# Mytilus galloprovincialis Solute carrier family 25 (Mitochondrial phosphate transporter), member 23/24/25/41 (MGAL_10B016271) [A0A8B6GJA5]

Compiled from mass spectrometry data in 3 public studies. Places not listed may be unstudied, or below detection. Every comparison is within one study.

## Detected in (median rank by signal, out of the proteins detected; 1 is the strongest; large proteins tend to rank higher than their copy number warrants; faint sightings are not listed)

oocytes  no. 390 of 2700 (1 study)
hemocytes  no. 430 of 1100 (1 study)
gill  no. 850 of 3600 (1 study)